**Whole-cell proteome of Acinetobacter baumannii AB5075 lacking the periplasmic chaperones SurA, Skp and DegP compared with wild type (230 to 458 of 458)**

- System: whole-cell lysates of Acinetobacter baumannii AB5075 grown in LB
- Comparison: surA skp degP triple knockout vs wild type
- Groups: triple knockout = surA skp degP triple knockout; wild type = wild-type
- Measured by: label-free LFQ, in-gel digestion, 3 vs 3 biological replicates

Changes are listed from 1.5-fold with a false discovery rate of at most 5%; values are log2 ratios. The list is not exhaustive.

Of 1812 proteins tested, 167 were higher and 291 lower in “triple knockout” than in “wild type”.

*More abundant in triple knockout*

| symbol | name | log2 ratio | same direction in |
| --- | --- | --- | --- |
| fabG_3 | 3-oxoacyl-ACP reductase | +0.7 | 3/3 |
| mlhB |  | +0.7 | 3/3 |
| ABUW_1162 | Uncharacterized protein | +0.7 | 3/3 |
| ppnK | NAD kinase | +0.7 | 3/3 |
| murB | UDP-N-acetylenolpyruvoylglucosamine reductase | +0.7 | 3/3 |
| epsE_3 | Type II secretion system protein E | +0.7 | 3/3 |
| A7M79_09460 | DNA glycosylase | +0.7 | 3/3 |
| ABUW_1688 | YdcF family protein | +0.7 | 3/3 |
| ispE | 4-diphosphocytidyl-2-C-methyl-D-erythritol kinase | +0.7 | 3/3 |
| flr | FMN-binding protein | +0.7 | 3/3 |
| ppsA | Phosphoenolpyruvate synthase | +0.7 | 3/3 |
| kdsA | 2-dehydro-3-deoxyphosphooctonate aldolase | +0.7 | 3/3 |
| hslO | 33 kDa chaperonin | +0.7 | 3/3 |
| dmlR_11 | HTH-type transcriptional regulator DmlR | +0.7 | 3/3 |
| rsmE_2 | Ribosomal RNA small subunit methyltransferase E | +0.7 | 3/3 |
| ABUW_0612 | META domain protein | +0.7 | 3/3 |
| ubiB_4 | ABC-1 domain protein | +0.7 | 3/3 |
| ABUW_1455 | AAA ATPase superfamily protein | +0.7 | 3/3 |
| purD | Phosphoribosylamine--glycine ligase | +0.7 | 3/3 |
| ABUW_1888 | Putative trans-acting enoyl reductase | +0.7 | 3/3 |
| gltA_1 | Conserved region in glutamate synthase family protein | +0.7 | 3/3 |
| ABUW_1676 | Acyl dehydratase | +0.7 | 3/3 |
| alaA | Aspartate aminotransferase | +0.7 | 3/3 |
| ABUW_1944 | ADP-ribose pyrophosphatase | +0.7 | 3/3 |
| uvrB | UvrABC system protein B | +0.7 | 3/3 |
| eno | Enolase | +0.7 | 3/3 |
| ybgF_2 | Signal peptide protein | +0.7 | 3/3 |
| prmB | 50S ribosomal protein L3 glutamine methyltransferase | +0.6 | 3/3 |
| glmU | Bifunctional protein GlmU | +0.6 | 3/3 |
| syrM1_1 | HTH-type transcriptional regulator SyrM 1 | +0.6 | 3/3 |
| cobT | Nicotinate-nucleotide--dimethylbenzimidazole phosphoribosyltransferase | +0.6 | 3/3 |
| ytpA | Alpha/beta hydrolase | +0.6 | 3/3 |
| edd | Phosphogluconate dehydratase | +0.6 | 3/3 |
| groS | 10 kDa chaperonin | +0.6 | 3/3 |
| ABUW_2665 | Uncharacterized protein | +0.6 | 3/3 |
| ycgL | YcgL domain-containing protein A7M79_09870 | +0.6 | 3/3 |
| thiG | Thiazole synthase | +0.6 | 3/3 |
| ppsR | Putative phosphoenolpyruvate synthase regulatory protein | +0.6 | 3/3 |
| ABUW_1812 | Uncharacterized protein | +0.6 | 3/3 |
| pyrD | Dihydroorotate dehydrogenase (quinone) | +0.6 | 3/3 |
| dgt | Deoxyguanosinetriphosphate triphosphohydrolase | +0.6 | 3/3 |
| purH | Bifunctional purine biosynthesis protein PurH | +0.6 | 3/3 |
| ABUW_0971 | Uncharacterized protein | +0.6 | 3/3 |
| manB | Phosphomannomutase | +0.6 | 3/3 |
| parE | DNA topoisomerase 4 subunit B | +0.6 | 3/3 |
| grxD | Glutaredoxin | +0.6 | 3/3 |
| ybeD | DUF493 domain-containing protein | +0.6 | 3/3 |
| sohB | Peptidase S49 | +0.6 | 3/3 |
| trxB | Thioredoxin reductase | +0.6 | 3/3 |

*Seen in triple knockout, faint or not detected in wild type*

| gene | protein name | replicates detected |
| --- | --- | --- |
| ABUW_1542 | Transglutaminase | 3/3 |
| ABUW_1892 | NAD(P)/FAD-dependent oxidoreductase | 3/3 |
| xerD_3 | Integrase | 3/3 |
| A7M79_05915 | Phage antitermination protein Q | 3/3 |

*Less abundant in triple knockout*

| symbol | name | log2 ratio | same direction in |
| --- | --- | --- | --- |
| ABUW_1060 | Signal peptide | -1.2 | 3/3 |
| ABUW_1467 | Acyl-CoA dehydrogenase | -1.2 | 3/3 |
| ABUW_2599 | Lipoprotein | -1.2 | 3/3 |
| ABUW_0553 | DNA polymerase III subunit epsilon | -1.2 | 3/3 |
| A7M79_16615 | AP-4-A phosphorylase | -1.2 | 3/3 |
| pntAA | Alanine dehydrogenase/PNT, N-terminal domain protein | -1.2 | 3/3 |
| A7M79_16260 | Putative RND type efflux pump involved in aminoglycoside resistance (AdeT) | -1.2 | 3/3 |
| dmlR_7 | HTH-type transcriptional regulator DmlR | -1.2 | 3/3 |
| sbp_2 | ABC transporter permease | -1.2 | 3/3 |
| A7M79_01980 | Metalloprotease | -1.2 | 3/3 |
| A7M79_18925 | Uncharacterized protein | -1.2 | 3/3 |
| ABUW_0646 | VOC family protein | -1.2 | 3/3 |
| ABUW_2437 | Heme oxygenase-like protein | -1.2 | 3/3 |
| ABUW_2503 | Cytochrome B561 | -1.1 | 3/3 |
| putA | Bifunctional protein PutA | -1.1 | 3/3 |
| accA1_2 | Acetyl-/propionyl-coenzyme A carboxylase alpha chain | -1.1 | 3/3 |
| ABUW_3452 | FimV N-terminal domain-containing protein | -1.1 | 3/3 |
| ABUW_1138 | EAL domain-containing protein | -1.1 | 3/3 |
| A7M79_10695 | Signal peptide | -1.1 | 3/3 |
| ABUW_0724 | Long-chain fatty acid transporter | -1.1 | 3/3 |
| copA | Copper resistance protein A | -1.0 | 3/3 |
| ABUW_0135 | Signal peptide protein | -1.0 | 3/3 |
| ABUW_2293 | Polyisoprenoid-binding protein | -1.0 | 3/3 |
| mgh | 3-methylglutaconyl-CoA hydratase | -1.0 | 3/3 |
| A7M79_08685 | Signal peptide-containing protein | -1.0 | 2/2 |
| ABUW_3685 | Outer membrane porin, OprD family | -1.0 | 3/3 |
| otsA | Alpha,alpha-trehalose-phosphate synthase | -1.0 | 3/3 |
| hpd | 4-hydroxyphenylpyruvate dioxygenase | -1.0 | 3/3 |
| A7M79_10780 | DUF2789 domain-containing protein | -1.0 | 3/3 |
| iutA_3 | Ferric aerobactin receptor | -1.0 | 3/3 |
| ABUW_4013 | H-NS histone-like protein | -1.0 | 3/3 |
| gltI | ABC transporter substrate-binding protein | -1.0 | 3/3 |
| tetC | TetR family transcriptional regulator | -1.0 | 3/3 |
| A7M90_06640 | Uncharacterized protein | -1.0 | 3/3 |
| ABUW_1128 | DUF7944 domain-containing protein | -1.0 | 3/3 |
| bepC_2 | Outer membrane efflux family protein | -1.0 | 3/3 |
| prlC_1 | Oligopeptidase A | -1.0 | 3/3 |
| A7M90_01660 | Uncharacterized protein | -0.9 | 3/3 |
| otsB | Trehalose 6-phosphate phosphatase | -0.9 | 3/3 |
| ABUW_0375 | Uncharacterized protein | -0.9 | 3/3 |
| atoD | 3-oxoacid CoA-transferase, subunit A | -0.9 | 2/2 |
| tssC | EvpB family type VI secretion protein | -0.9 | 3/3 |
| ppiA | Peptidyl-prolyl cis-trans isomerase | -0.9 | 3/3 |
| ABUW_2724 | Protein tolA | -0.9 | 3/3 |
| ABUW_2453 | Methylcrotonoyl-CoA carboxylase | -0.9 | 3/3 |
| ABUW_0139 | DUF2147 domain-containing protein | -0.9 | 3/3 |
| mmgC_6 | Acyl-CoA dehydrogenase | -0.9 | 3/3 |
| qmcA | Band 7 protein | -0.9 | 3/3 |
| nlpE | Copper homeostasis protein | -0.9 | 3/3 |
| ABUW_2616 | Uncharacterized protein | -0.9 | 3/3 |
| ABUW_2317 | Uncharacterized protein | -0.9 | 3/3 |
| ABUW_2656 | Lipoprotein, putative | -0.9 | 3/3 |
| ABUW_2554 | DUF333 domain-containing protein | -0.9 | 3/3 |
| ABUW_3024 | Epimerase family protein | -0.9 | 3/3 |
| copB | Autotransporter domain-containing protein | -0.9 | 3/3 |
| srpA | Catalase-related peroxidase | -0.9 | 3/3 |
| ABUW_0786 | Uncharacterized protein | -0.9 | 3/3 |
| cyoB | Cytochrome bo(3) ubiquinol oxidase subunit 1 | -0.9 | 3/3 |
| A7M79_02840 | Lipoprotein | -0.9 | 3/3 |
| cydA | Cytochrome D ubiquinol oxidase subunit I | -0.9 | 3/3 |
| ahpC_2 | Alkyl hydroperoxide reductase subunit C | -0.9 | 3/3 |
| A7M79_09875 | Transcriptional regulator | -0.9 | 3/3 |
| ABUW_2655 | Uncharacterized protein | -0.9 | 3/3 |
| A7M90_13550 | Conserved TM helix family protein | -0.8 | 3/3 |
| secD | Protein translocase subunit SecD | -0.8 | 3/3 |
| hutH | Histidine ammonia-lyase | -0.8 | 3/3 |
| hutU | Urocanate hydratase | -0.8 | 3/3 |
| ABUW_0798 | Uncharacterized protein | -0.8 | 2/2 |
| ABUW_1210 | Alpha/beta hydrolase | -0.8 | 3/3 |
| aceA | Isocitrate lyase | -0.8 | 3/3 |
| clcD_1 | Carboxymethylenebutenolidase | -0.8 | 3/3 |
| ABUW_1288 | Uncharacterized protein | -0.8 | 3/3 |
| acr1_1 | Acyl coenzyme A reductase | -0.8 | 3/3 |
| blaGES-11 | Beta-lactamase | -0.8 | 3/3 |
| ABUW_3147 | Apolipoprotein A1/A4/E domain protein | -0.8 | 3/3 |
| ABUW_1193 | DUF4105 domain-containing protein | -0.8 | 3/3 |
| A7M79_06005 | Uncharacterized protein | -0.8 | 3/3 |
| ABUW_3027 | Peroxiredoxin | -0.8 | 3/3 |
| tolA_2 | Cell envelope integrity protein TolA | -0.8 | 3/3 |
| ABUW_2675 | Uncharacterized protein | -0.8 | 3/3 |
| ansB | AspQ | -0.8 | 3/3 |
| ABUW_2816 | YD repeat protein | -0.8 | 3/3 |
| sodC | Superoxide dismutase | -0.8 | 3/3 |
| yraA | Intracellular protease, PfpI family | -0.8 | 3/3 |
| ABUW_2040 | Uncharacterized protein | -0.8 | 3/3 |
| cat_2 | Catalase | -0.8 | 3/3 |
| dsbC_3 | Thiol:disulfide interchange protein | -0.8 | 3/3 |
| ABUW_3876 | MBL fold metallo-hydrolase | -0.8 | 3/3 |
| feoB | Ferrous iron transport protein B | -0.8 | 3/3 |
| paaE | 3-oxoadipyl-CoA thiolase | -0.8 | 3/3 |
| czcA_2 | Cobalt-zinc-cadmium resistance protein CzcA | -0.8 | 3/3 |
| ABUW_1478 | Cyclase family protein | -0.8 | 3/3 |
| nuoH | NADH-quinone oxidoreductase subunit H | -0.7 | 3/3 |
| xcpT_1 | General secretion pathway protein G | -0.7 | 3/3 |
| artP | Amino acid ABC transporter ATP-binding protein | -0.7 | 3/3 |
| A7M79_08910 | Peptidase S41 | -0.7 | 3/3 |
| ABUW_3101 | GDYXXLXY domain-containing protein | -0.7 | 3/3 |
| ABUW_1752 | Uncharacterized protein | -0.7 | 3/3 |
| apxIB_1 | ABC-type bacteriocin/lantibiotic exporter | -0.7 | 3/3 |
| ABUW_4120 | Uncharacterized protein | -0.7 | 3/3 |
| ABUW_1062 | Uncharacterized protein | -0.7 | 3/3 |
| aadB | 2-aminoglycoside nucleotidyltransferase AadB | -0.7 | 3/3 |
| A7M79_03370 | DNA nickase | -0.7 | 3/3 |
| vibB | Isochorismatase | -0.7 | 3/3 |
| ABUW_0216 | Signal peptide-containing protein | -0.7 | 3/3 |
| ompW | OmpW family protein | -0.7 | 3/3 |
| prsE_1 | Membrane fusion protein (MFP) family protein | -0.7 | 3/3 |
| A7M79_16015 | Ribosomal subunit interface protein | -0.7 | 3/3 |
| mmsA1 | CoA-acylating methylmalonate-semialdehyde dehydrogenase | -0.7 | 3/3 |
| ABUW_3439 | Uncharacterized protein | -0.7 | 3/3 |
| A7M90_17020 | Sel1 repeat family protein | -0.7 | 3/3 |
| ybdL | Methionine aminotransferase | -0.7 | 3/3 |
| ABUW_3493 | GFA family protein | -0.7 | 3/3 |
| mepM_1 | M23 family metallopeptidase | -0.7 | 3/3 |
| ABUW_3524 | Uncharacterized protein/domain associated with GTPases | -0.7 | 3/3 |
| ABUW_0615 | Vitamin B12 receptor | -0.7 | 3/3 |
| atpB | ATP synthase subunit a | -0.7 | 3/3 |
| A7M79_04260 | Lipoprotein | -0.7 | 3/3 |
| A7M79_14355 | DUF2171 domain-containing protein | -0.7 | 3/3 |
| adeT2 | Putative RND type efflux pump involved in aminoglycoside resistance | -0.6 | 3/3 |
| ABUW_0236 | Uncharacterized protein | -0.6 | 3/3 |
| A7M90_15530 | Uncharacterized protein | -0.6 | 3/3 |
| ABUW_2058 | Uncharacterized protein | -0.6 | 3/3 |
| A7M79_02095 | Signal peptide | -0.6 | 3/3 |
| ABUW_0441 | Signal peptide | -0.6 | 3/3 |
| prpF | 2-methylaconitate cis-trans isomerase PrpF | -0.6 | 3/3 |
| tesA | Acyl-CoA thioesterase | -0.6 | 2/2 |
| A7M79_18030 | DUF4442 domain-containing protein | -0.6 | 2/2 |
| ptrA | Insulinase family protein | -0.6 | 3/3 |
| A7M79_10175 | Phasin family protein | -0.6 | 3/3 |
| cysK | Cysteine synthase | -0.6 | 3/3 |
| ABUW_3366 | Bax inhibitor 1 like protein | -0.6 | 3/3 |
| gapN | Aldehyde dehydrogenase | -0.6 | 3/3 |
| ABUW_2144 | Uncharacterized protein | -0.6 | 3/3 |
| mlaA | Putative phospholipid-binding lipoprotein MlaA | -0.6 | 3/3 |
| ABUW_1063 | Cellulose biosynthesis cyclic di-GMP-binding regulatory protein BcsB | -0.6 | 3/3 |
| fadA_1 | 3-ketoacyl-CoA thiolase | -0.6 | 3/3 |
| ABUW_0811 | Uncharacterized protein | -0.6 | 3/3 |
| hchA_2 | Chaperone protein | -0.6 | 3/3 |
| ABUW_3064 | EcsC protein family protein | -0.6 | 3/3 |
| ABUW_0020 | Glutathione S-transferase | -0.6 | 3/3 |
| add2 | Adenosine deaminase | -0.6 | 3/3 |
| fadH_3 | 2,4-dienoyl-CoA reductase | -0.6 | 2/2 |
| scoB | 3-oxoacid CoA-transferase, B subunit | -0.6 | 2/2 |
| ABUW_3623 | Uncharacterized protein | -0.6 | 3/3 |

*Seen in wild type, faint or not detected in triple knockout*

| gene name | description | replicates detected |
| --- | --- | --- |
| ABUW_0782 | Methyltransferase | 3/3 |
| ABUW_1086 | DUF962 domain-containing protein | 3/3 |
| ABUW_3608 | Bacterial type II secretion system protein N | 3/3 |
| ABUW_0117 | LysM domain protein | 3/3 |
| wapA | RHS repeat protein | 3/3 |
| ycgF | BLUF domain-containing protein | 3/3 |
| ABUW_2686 | Uncharacterized protein | 3/3 |
| ABUW_1603 | Acetyltransferase | 3/3 |
| ABUW_3459 | Uncharacterized protein | 3/3 |
| ABUW_0363 | GTP cyclohydrolase | 3/3 |
| ABUW_2280 | ABC transporter ATP-binding protein | 3/3 |
| ABUW_0923 | DUF4112 domain-containing protein | 3/3 |
| res | Putative transposon Tn552 DNA-invertase bin3 | 3/3 |
| ABUW_1469 | Class I SAM-dependent methyltransferase | 3/3 |
| ABUW_2213 | Glutaredoxin | 3/3 |
| sbp | Sulfate ABC transporter substrate-binding protein | 3/3 |
| ratB | UPF0125 protein A7M90_16355 | 3/3 |
| ABUW_3584 | Na+/H+ antiporter NhaC | 3/3 |
| lrpC | AsnC family protein | 3/3 |
| ABUW_3003 | Uncharacterized protein | 3/3 |
| ABUW_1693 | Heme oxygenase-like protein | 3/3 |
| echA8_1 | Enoyl-CoA hydratase | 3/3 |
| A7M90_06480 | DUF2147 domain-containing protein | 3/3 |
| murI1 | Glutamate racemase | 3/3 |
| ABUW_2995 | Uncharacterized conserved protein | 3/3 |
| ABUW_2635 | Acetyltransferase (GNAT) family protein | 3/3 |
| ABUW_2619 | Putative class A beta-lactamase | 3/3 |
| nemR_1 | HTH-type transcriptional repressor NemR | 3/3 |
| yihY | UPF0761 membrane protein A7M79_10840 | 3/3 |
| ABUW_0484 | DUF1446 domain-containing protein | 3/3 |
| A7M90_10935 | Esterase | 3/3 |